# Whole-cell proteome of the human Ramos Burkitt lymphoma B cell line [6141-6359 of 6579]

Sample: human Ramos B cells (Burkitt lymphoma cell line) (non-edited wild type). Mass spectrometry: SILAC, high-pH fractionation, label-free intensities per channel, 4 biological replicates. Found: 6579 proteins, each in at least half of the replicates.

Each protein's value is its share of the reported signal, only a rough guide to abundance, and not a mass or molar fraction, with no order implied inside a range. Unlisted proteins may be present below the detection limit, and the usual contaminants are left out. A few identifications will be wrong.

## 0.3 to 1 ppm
ACTBL2 Beta-actin-like protein 2
ADCK5 Uncharacterized aarF domain-containing protein kinase 5
ADPRM Manganese-dependent ADP-ribose/CDP-alcohol diphosphatase
AEBP2 Zinc finger protein AEBP2
AGO1 Protein argonaute-1
AHDC1 Transcription factor Gibbin
ALKBH6 Probable RNA/DNA demethylase ALKBH6
ALPK1 Alpha-protein kinase 1
ANO6 Anoctamin-6
AP5B1 AP-5 complex subunit beta-1
APBB2 Amyloid beta precursor protein binding family B member 2
ARHGEF12 Rho guanine nucleotide exchange factor 12
ASAP1 Arf-GAP with SH3 domain, ANK repeat and PH domain-containing protein 1
ASXL2 Putative Polycomb group protein ASXL2
ATG4C Cysteine protease ATG4C
ATP23 Mitochondrial inner membrane protease ATP23 homolog
ATXN7 Ataxin-7
B3GLCT Beta-1,3-glucosyltransferase
BCL2L12 Bcl-2-like protein 12
BCOR BCL-6 corepressor
BIN2 Bridging integrator 2
BLTP2 Bridge-like lipid transfer protein family member 2
BTBD1 BTB/POZ domain-containing protein 1
BTN3A3 Butyrophilin subfamily 3 member A3
C14orf119 Uncharacterized protein C14orf119
C1GALT1 Glycoprotein-N-acetylgalactosamine 3-beta-galactosyltransferase 1
C1GALT1C1 C1GALT1-specific chaperone 1
C1orf198 Uncharacterized protein C1orf198
C2CD3 C2 domain-containing protein 3
C6orf89 Bombesin receptor-activated protein C6orf89
C9orf40 Uncharacterized protein C9orf40
CAND2 Cullin-associated NEDD8-dissociated protein 2
CCDC106 Coiled-coil domain-containing protein 106
CCPG1 Cell cycle progression protein 1
CD48 CD48 antigen
CDKN2A Tumor suppressor ARF
CEP152 Centrosomal protein of 152 kDa
CEP72 Centrosomal protein of 72 kDa
CEP76 Centrosomal protein of 76 kDa
CERS4 Ceramide synthase 4
CHCHD6 MICOS complex subunit MIC25
CLSTN1 Calsyntenin-1
CTC1 CST complex subunit CTC1
CTDSP1 Carboxy-terminal domain RNA polymerase II polypeptide A small phosphatase 1
CYTIP Cytohesin-interacting protein
DAG1 Dystroglycan 1
DDB2 DNA damage-binding protein 2
DDX59 Probable ATP-dependent RNA helicase DDX59
DENND5A DENN domain-containing protein 5A
DENND5B DENN domain-containing protein 5B
DENND6A Protein DENND6A
DNA2 DNA replication ATP-dependent helicase/nuclease DNA2
DROSHA Ribonuclease 3
DSP Desmoplakin
DTL Denticleless protein homolog
DUS4L tRNA-dihydrouridine(20a/20b) synthase [NAD(P)+]-like
EPC2 Enhancer of polycomb homolog 2
EPN2 Epsin-2
ERCC6 DNA excision repair protein ERCC-6
FAM168A Protein FAM168A
FAM193A Protein FAM193A
FAM32A Protein FAM32A
FAM8A1 Protein FAM8A1
FANCA Fanconi anemia group A protein
FBH1 F-box DNA helicase 1
FBXO5 F-box only protein 5
FCHSD1 F-BAR and double SH3 domains protein 1
FEZ2 Fasciculation and elongation protein zeta-2
FIGNL1 Fidgetin-like protein 1
FLVCR1 Choline/ethanolamine transporter FLVCR1
FOXJ3 Forkhead box protein J3
FOXO3 Forkhead box protein O3
FOXP4 Forkhead box protein P4
FOXRED2 FAD-dependent oxidoreductase domain-containing protein 2
GBA2 Non-lysosomal glucosylceramidase
GEMIN8 Gem-associated protein 8
GGCX Vitamin K-dependent gamma-carboxylase
GGNBP2 Gametogenetin-binding protein 2
GPN2 GPN-loop GTPase 2
GPRIN1 G protein-regulated inducer of neurite outgrowth 1
GRK3 G protein-coupled receptor kinase 3
GTF3A Transcription factor IIIA
HCFC2 Host cell factor 2
HCK Tyrosine-protein kinase HCK
HELB DNA helicase B
HELZ2 3'-5' exoribonuclease HELZ2
HEMK2 Methyltransferase HEMK2
HLA-E HLA class I histocompatibility antigen, alpha chain E
HLCS Biotin--protein ligase
HOMEZ Homeobox and leucine zipper protein Homez
HOOK2 Protein Hook homolog 2
HVCN1 Voltage-gated hydrogen channel 1
IDNK Probable gluconokinase
IGF1R Insulin-like growth factor 1 receptor
IL18 Interleukin-18
IL4I1 L-amino-acid oxidase
INAVA Innate immunity activator protein
IQGAP3 Ras GTPase-activating-like protein IQGAP3
ITGA3 Integrin alpha-3
ITGA4 Integrin alpha-4
ITPKB Inositol-trisphosphate 3-kinase B
JADE1 Protein Jade-1
JADE3 Protein Jade-3
KBTBD6 Kelch repeat and BTB domain-containing protein 6
KCNN4 Intermediate conductance calcium-activated potassium channel protein 4
KIF1C Kinesin-like protein KIF1C
LENG9 Leukocyte receptor cluster member 9
LIPT2 Octanoyl-[acyl-carrier-protein]:protein N-octanoyltransferase LIPT2, mitochondrial
LMO4 LIM domain transcription factor LMO4
LZTR1 Leucine-zipper-like transcriptional regulator 1
MAP3K5 Mitogen-activated protein kinase kinase kinase 5
MAPKAPK2 MAP kinase-activated protein kinase 2
MBLAC1 Metallo-beta-lactamase domain-containing protein 1
MBTD1 MBT domain-containing protein 1
METTL18 Histidine protein methyltransferase 1 homolog
MFHAS1 Malignant fibrous histiocytoma-amplified sequence 1
MINK1 Misshapen-like kinase 1
MIS18A Protein Mis18-alpha
MLLT3 Protein AF-9
MNT Max-binding protein MNT
MORF4L2 Mortality factor 4-like protein 2
MRS2 Magnesium transporter MRS2 homolog, mitochondrial
MTRF1L Peptide chain release factor 1-like, mitochondrial
MTRFR Mitochondrial translation release factor in rescue
MUTYH Adenine DNA glycosylase
MX2 Interferon-induced GTP-binding protein Mx2
NAGLU Alpha-N-acetylglucosaminidase
NCF2 Neutrophil cytosol factor 2
NCK2 Cytoplasmic protein NCK2
NRDE2 Nuclear exosome regulator NRDE2
NSD1 Histone-lysine N-methyltransferase, H3 lysine-36 specific
NUS1 Dehydrodolichyl diphosphate synthase complex subunit NUS1
PAFAH2 Platelet-activating factor acetylhydrolase 2, cytoplasmic
PCTP Phosphatidylcholine transfer protein
PDLIM2 PDZ and LIM domain protein 2
PDZRN4 PDZ domain-containing RING finger protein 4
PHF1 PHD finger protein 1
PHF19 PHD finger protein 19
PIK3CB Phosphatidylinositol 4,5-bisphosphate 3-kinase catalytic subunit beta isoform
PLAGL2 Zinc finger protein PLAGL2
PLCD1 1-phosphatidylinositol 4,5-bisphosphate phosphodiesterase delta-1
PLOD3 Multifunctional procollagen lysine hydroxylase and glycosyltransferase LH3
POFUT2 GDP-fucose protein O-fucosyltransferase 2
PTPRE Receptor-type tyrosine-protein phosphatase epsilon
RAD54B DNA repair and recombination protein RAD54B
RAD54L2 Helicase ARIP4
RADX RPA-related protein RADX
RALGAPA2 Ral GTPase-activating protein subunit alpha-2
RAP1GAP2 Rap1 GTPase-activating protein 2
RAPGEF5 Rap guanine nucleotide exchange factor 5
RBMY1C/RBMY1A1/RBMY1F/… RNA-binding motif protein, Y chromosome, family 1 member C
RBSN Rabenosyn-5
RCE1 CAAX prenyl protease 2
RIGI Antiviral innate immune response receptor RIG-I
RNF138 E3 ubiquitin-protein ligase RNF138
RNF34 E3 ubiquitin-protein ligase RNF34
RPP25 Ribonuclease P protein subunit p25
RSAD1 Radical S-adenosyl methionine domain-containing protein 1, mitochondrial
SENP6 Sentrin-specific protease 6
SIL1 Nucleotide exchange factor SIL1
SKIL Ski-like protein
SLC10A7 Sodium/bile acid cotransporter 7
SLC15A4 Solute carrier family 15 member 4
SLC16A3 Monocarboxylate transporter 4
SLC25A42 Mitochondrial coenzyme A transporter SLC25A42
SLC35A3 UDP-N-acetylglucosamine transporter
SLC35F6 Solute carrier family 35 member F6
SLC7A3 Cationic amino acid transporter 3
SMYD4 Protein-lysine N-methyltransferase SMYD4
SNX13 Sorting nexin-13
SNX25 Sorting nexin-25
SP140L Nuclear body protein SP140-like protein
SRR Serine racemase
ST7 Suppressor of tumorigenicity 7 protein
STARD5 StAR-related lipid transfer protein 5
STX3 Syntaxin-3
STYX Serine/threonine/tyrosine-interacting protein
SUV39H1 Histone-lysine N-methyltransferase SUV39H1
SV2A Synaptic vesicle glycoprotein 2A
TAF5L TAF5-like RNA polymerase II p300/CBP-associated factor-associated factor 65 kDa subunit 5L
TCEANC2 Transcription elongation factor A N-terminal and central domain-containing protein 2
TEC Tyrosine-protein kinase Tec
TEPSIN AP-4 complex accessory subunit Tepsin
TEX30 Testis-expressed protein 30
TJAP1 Tight junction-associated protein 1
TMC6 Transmembrane channel-like protein 6
TMEM131 Transmembrane protein 131
TMEM222 Transmembrane protein 222
TMEM259 Membralin
TMEM62 Transmembrane protein 62
TNFRSF10D Tumor necrosis factor receptor superfamily member 10D
TUBE1 Tubulin epsilon chain
TYW5 tRNA wybutosine-synthesizing protein 5
UBTD2 Ubiquitin domain-containing protein 2
USP33 Ubiquitin carboxyl-terminal hydrolase 33
USP42 Ubiquitin carboxyl-terminal hydrolase 42
VCPKMT Protein N-lysine methyltransferase METTL21D
VSIR V-type immunoglobulin domain-containing suppressor of T-cell activation
WDR25 WD repeat-containing protein 25
WDTC1 WD and tetratricopeptide repeats protein 1
WFS1 Wolframin
XIRP2 Xin actin-binding repeat-containing protein 2
XPA DNA repair protein complementing XP-A cells
YY1AP1 YY1-associated protein 1
ZBTB7B Zinc finger and BTB domain-containing protein 7B
ZFP1 Zinc finger protein 1 homolog
ZFYVE19 Abscission/NoCut checkpoint regulator
ZHX1 Zinc fingers and homeoboxes protein 1
ZNF195 Zinc finger protein 195
ZNF444 Zinc finger protein 444
ZNF48 Zinc finger protein 48
ZNF581 Zinc finger protein 581
ZNF608 Zinc finger protein 608
ZNF616 Zinc finger protein 616
ZNF652 Zinc finger protein 652
ZNF654 Zinc finger protein 654
ZNF691 Zinc finger protein 691
ZNF784 Zinc finger protein 784
ZRSR2/ZRSR2P1 U2 small nuclear ribonucleoprotein auxiliary factor 35 kDa subunit-related protein 2